== PA0361 Glutathione hydrolase proenzyme in Pseudomonas aeruginosa ==

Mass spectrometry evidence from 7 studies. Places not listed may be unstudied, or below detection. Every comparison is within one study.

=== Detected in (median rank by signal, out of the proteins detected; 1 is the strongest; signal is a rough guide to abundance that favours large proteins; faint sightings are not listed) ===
cultured cells (Pseudomonas aeruginosa with Pseudomonas phage WCHPA-P1)  #1400 of 3400 (1 study)
cultured cells (Pseudomonas aeruginosa with Pseudomonas phage phiKZ)  #1500 of 3300 (1 study)
cultured cells  #1900 of 3500 (6 studies, 1400 to 2300)